== Mus musculus Dad1, Dolichyl-diphosphooligosaccharide--protein glycosyltransferase subunit DAD1 [P61804] (entries 1 to 173 of 346) ==

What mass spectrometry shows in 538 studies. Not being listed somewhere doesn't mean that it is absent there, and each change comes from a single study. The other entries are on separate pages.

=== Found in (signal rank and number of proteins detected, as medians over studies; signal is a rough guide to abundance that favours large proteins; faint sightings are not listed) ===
• intestinal crypt (Paneth cell-enriched): no. 72 of 1000 (1 study)
• peritoneal macrophages: no. 210 of 6800 (1 study)
• splenic red pulp macrophages: no. 200 of 6400 (1 study)
• intestinal villus: no. 84 of 1000 (1 study)
• hematopoietic progenitor cells: no. 260 of 6600 (1 study)
• prostate: no. 180 of 3100 (2 studies, 170 to 190)
• mini-oocytes: no. 270 of 6000 (1 study)
• pancreas: no. 310 of 7000 (3 studies, 190 to 1500)
• calvarial osteoblasts: no. 320 of 4800 (1 study)
• Hoxb8-derived neutrophils: no. 300 of 3900 (1 study)
• small intestine epithelium: no. 360 of 4200 (2 studies, 360 to 370)
• Paneth cells: no. 410 of 4600 (1 study)
• pancreatic islets: no. 470 of 5900 (5 studies, 140 to 2300)
• bone marrow inflammatory monocytes: no. 500 of 6700 (1 study)
• hepatoma cells: no. 580 of 8600 (1 study)
• Hoxb8 progenitor cells: no. 460 of 4800 (1 study)
• primary neurons: no. 650 of 9200 (1 study)
• intestinal epithelial cells: no. 620 of 7300 (1 study)
• jejunum: no. 540 of 5400 (3 studies, 540 to 1300)
• Hepa 1-6 cells: no. 610 of 6100 (2 studies, 220 to 990)
• Paneth cells (Mus musculus with Salmonella enterica): no. 530 of 4600 (1 study)
• large intestine: no. 710 of 7300 (1 study)
• intestinal smooth muscle: no. 260 of 960 (1 study)
• periodontal ligament: no. 190 of 500 (1 study)
• cardiomyocytes: no. 650 of 5500 (1 study)
• nucleus pulposus: no. 570 of 4300 (1 study)
• Neuro-2a cells: no. 730 of 6900 (3 studies, 190 to 760)
• distal colon: no. 690 of 6000 (1 study)
• gonadal white adipocytes: no. 790 of 7600 (1 study)
• stomach: no. 810 of 7700 (3 studies, 470 to 890)
• late 1-cell embryo: no. 670 of 5200 (2 studies, 630 to 720)
• MII oocytes: no. 680 of 5200 (3 studies, 620 to 1400)
• cardiac outflow tract: no. 770 of 6200 (1 study)
• proximal colon: no. 750 of 5900 (1 study)
• granulosa cells: no. 560 of 3200 (1 study)
• embryonic fibroblasts: no. 790 of 6400 (21 studies, middle half 700 to 1300)
• calvaria: no. 670 of 4600 (1 study)
• liver-recruited macrophages: no. 690 of 4600 (1 study)
• morula: no. 680 of 4300 (2 studies, 260 to 1100)
• circle of Willis: no. 650 of 4000 (1 study)
• spleen: no. 910 of 7500 (9 studies, middle half 770 to 1200)
• thoracic aorta: no. 940 of 7900 (1 study)
• spinal cord stem cell cultures: no. 960 of 7700 (1 study)
• germinal vesicle oocytes: no. 680 of 3800 (2 studies, 630 to 720)
• 4-cell embryo: no. 630 of 3300 (2 studies, 540 to 730)
• kidney glomerulus: no. 1000 of 8800 (1 study)
• round spermatids: no. 880 of 6100 (2 studies, 660 to 1100)
• alveolar macrophages: no. 710 of 4000 (1 study)
• IMG microglial cells: no. 1000 of 7700 (2 studies, 720 to 1300)
• late 2-cell embryo: no. 820 of 5200 (2 studies, 660 to 980)
• adipose tissue: no. 930 of 6500 (1 study)
• primary hepatocytes: no. 810 of 4900 (2 studies, 780 to 840)
• tenocytes: no. 950 of 6200 (1 study)
• subcutaneous white adipose tissue: no. 950 of 6100 (3 studies, 910 to 1300)
• cerebral microvessels: no. 580 of 2300 (1 study)
• pancreatic cancer cells: no. 1000 of 7100 (1 study)
• gonadal adipose tissue: no. 980 of 6400 (1 study)
• γδT17 cells: no. 960 of 6100 (1 study)
• skin: no. 920 of 5500 (2 studies, 900 to 940)
• 3T3-L1 adipocytes: no. 680 of 3000 (1 study)
• pancreatic cancer organoids: no. 920 of 5100 (1 study)
• activated T cells: no. 620 of 2300 (1 study)
• MEF cells: no. 940 of 5100 (1 study)
• intestine: no. 1200 of 7800 (2 studies, 780 to 1500)
• AML12 cells: no. 840 of 4100 (3 studies, 680 to 1900)
• bone marrow: no. 1100 of 6200 (3 studies, 910 to 1500)
• 8-cell embryo: no. 780 of 3400 (2 studies, 660 to 890)
• microglia: no. 1000 of 6000 (9 studies, middle half 870 to 1600)
• hepatocytes: no. 950 of 4900 (4 studies, 400 to 2300)
• MIN6 cells: no. 1200 of 8300 (1 study)
• cortical neurons: no. 1000 of 5500 (5 studies, 480 to 2200)
• cultured microglia: no. 1200 of 7000 (1 study)
• small intestine: no. 1100 of 6000 (2 studies, 340 to 1800)
• inhibitory forebrain neurons: no. 870 of 3800 (1 study)
• cortical GFP-negative cells: no. 960 of 4700 (1 study)
• oocytes: no. 850 of 3600 (4 studies, 230 to 1500)
• cortical cultures (Mus musculus with Human alphaherpesvirus 1): no. 910 of 4100 (1 study)
• peritoneal exudate cells: no. 980 of 4700 (1 study)
• embryo: no. 1100 of 5400 (2 studies, 910 to 1200)
• bone marrow-derived macrophages: no. 1200 of 6200 (8 studies, middle half 820 to 3400)
• C2C12 myotubes: no. 900 of 3700 (4 studies, 650 to 1500)
• RAW264.7 cells: no. 1100 of 5100 (4 studies, 400 to 2200)
• C2C12 cells: no. 1200 of 6100 (2 studies, 960 to 1400)
• bone marrow-derived macrophages (Mus musculus with Mycobacterium avium): no. 700 of 2100 (1 study)
• forearm bone: no. 1200 of 6400 (1 study)
• cortical cultures: no. 980 of 4200 (1 study)
• ileum (Mus musculus with Schistosoma mansoni): no. 500 of 1100 (1 study)
• aorta: no. 970 of 4000 (4 studies, 850 to 1300)
• colon: no. 900 of 3400 (11 studies, middle half 800 to 1600)
• leukemia stem cells: no. 1200 of 6100 (2 studies, 680 to 1700)
• visceral adipose tissue: no. 1200 of 6300 (2 studies)
• liver: no. 1100 of 5100 (74 studies, middle half 780 to 1600)
• ileum: no. 620 of 1600 (3 studies, 560 to 680)
• neuroblastoma tumor: no. 1400 of 8200 (2 studies, 670 to 2200)
• femur: no. 1200 of 6200 (1 study)
• intestinal dendritic cells: no. 380 of 580 (1 study)
• pelvis: no. 1200 of 6100 (1 study)
• thymus: no. 1400 of 7900 (2 studies, 1100 to 1700)
• spinal cord macrophages: no. 1500 of 8400 (1 study)
• intestinal organoids: no. 1100 of 4600 (3 studies, 770 to 1300)
• tail tendon: no. 780 of 2300 (1 study)
• neural stem cells: no. 1300 of 6000 (2 studies, 1000 to 1500)
• bone marrow neutrophils: no. 1000 of 3700 (4 studies, 450 to 2200)
• epididymal white adipose tissue: no. 1300 of 6200 (3 studies, 800 to 2700)
• astrocytes: no. 1400 of 6800 (2 studies, 970 to 1800)
• NIH-3T3 cells: no. 1200 of 4900 (5 studies, 730 to 3700)
• immortalized macrophages: no. 1200 of 4900 (1 study)
• pancreatic epithelial cells: no. 1200 of 5400 (1 study)
• sperm: no. 1100 of 4200 (3 studies, 790 to 3300)
• CD8+ T cells: no. 1400 of 6600 (9 studies, middle half 990 to 1600)
• sciatic nerve: no. 1400 of 6700 (4 studies, 1000 to 1900)
• metaphase II oocytes: no. 700 of 1600 (1 study)
• peritoneal mast cells: no. 1200 of 4700 (1 study)
• activated CD4+ T cells: no. 1200 of 4600 (2 studies, 1100 to 1300)
• ovary: no. 1500 of 6900 (2 studies, 970 to 1900)
• bEnd.3 cells: no. 1300 of 5300 (2 studies, 670 to 1900)
• subcutaneous adipose tissue: no. 1400 of 6200 (2 studies, 1200 to 1600)
• cancer-associated fibroblasts: no. 1300 of 5500 (1 study)
• preosteoclasts: no. 1300 of 5600 (1 study)
• 2-cell embryo: no. 690 of 1500 (1 study)
• cerebellum: no. 1500 of 6900 (3 studies, 670 to 1700)
• Hoxb8-FL cells: no. 940 of 2600 (1 study)
• NCU10K cells: no. 1100 of 3600 (1 study)
• 1-cell embryo: no. 720 of 1500 (1 study)
• embryonic stem cells: no. 1300 of 5300 (15 studies, middle half 880 to 1700)
• lung: no. 1500 of 6500 (12 studies, middle half 1000 to 1800)
• kidney: no. 1400 of 5500 (22 studies, middle half 960 to 1800)
• blastocyst: no. 1200 of 4200 (3 studies, 860 to 2000)
• lung adenocarcinoma cells: no. 1400 of 5500 (1 study)
• forebrain excitatory neurons: no. 1300 of 4700 (1 study)
• cone photoreceptors: no. 660 of 1100 (1 study)
• kidney tubules: no. 1500 of 6100 (2 studies)
• back skin: no. 1200 of 3600 (1 study)
• hippocampal CA pyramidal cell layer: no. 1200 of 3800 (1 study)
• reprogrammed hepatocytes: no. 1200 of 3800 (1 study)
• spermatocytes: no. 1700 of 7000 (1 study)
• head: no. 1500 of 5800 (1 study)
• AML cells: no. 1500 of 5600 (1 study)
• blood myeloid cells: no. 1600 of 6000 (1 study)
• cytotoxic T cells: no. 1700 of 6600 (5 studies, 1500 to 1900)
• paw skin: no. 1700 of 6900 (2 studies)
• brain endothelial cells: no. 1500 of 5500 (3 studies, 1500 to 2500)
• BV-2 cells: no. 1800 of 7100 (2 studies, 1600 to 1900)
• bone marrow-derived dendritic cells (Mus musculus with Murine coronavirus): no. 1100 of 2600 (1 study)
• bone marrow-derived dendritic cells: no. 1100 of 2900 (2 studies, 1100 to 1200)
• mixed forebrain culture: no. 1200 of 3300 (1 study)
• glomerulus: no. 1400 of 4200 (3 studies, 1000 to 1500)
• MutuDC cells: no. 1700 of 6400 (1 study)
• pericytes: no. 1500 of 5000 (1 study)
• skeletal muscle: no. 1300 of 3600 (9 studies, middle half 1100 to 1600)
• left ventricle: no. 1500 of 5100 (2 studies, 1300 to 1800)
• neural retina: no. 1700 of 6200 (2 studies, 730 to 2700)
• embryonic cerebral cortex: no. 1700 of 6200 (2 studies, 620 to 2800)
• LM3 cells: no. 1700 of 5800 (1 study)
• activated B cells: no. 2000 of 7800 (2 studies, 1400 to 2600)
• cerebral cortex: no. 1800 of 6300 (9 studies, middle half 1100 to 3400)
• marginal zone B cells: no. 1600 of 4900 (1 study)
• splenic marginal zone B cells: no. 1600 of 4900 (1 study)
• dorsal root ganglion: no. 2200 of 8800 (2 studies, 1800 to 2500)
• lacrimal gland: no. 890 of 1500 (1 study)
• testis: no. 1600 of 4800 (8 studies, middle half 1100 to 2100)
• J774A.1 cells: no. 1800 of 5900 (1 study)
• lymph node fibroblastic reticular cells: no. 1300 of 2800 (1 study)
• bone marrow pro/pre-B cells: no. 1600 of 4200 (1 study)
• mast cells: no. 2000 of 6600 (1 study)
• GT1-7 cells: no. 1500 of 3700 (1 study)
• colon epithelial cells: no. 1700 of 4700 (4 studies, 1000 to 3300)
• blood basophils: no. 1500 of 3700 (1 study)
• small cell lung cancer cells: no. 1900 of 5700 (1 study)
• Pfa1 embryonic fibroblasts: no. 1100 of 1900 (1 study)
• CLU177 cells: no. 1600 of 4100 (1 study)
• gastrocnemius muscle: no. 1600 of 4100 (3 studies, 840 to 1600)
• Pfa1 cells: no. 1600 of 4100 (1 study)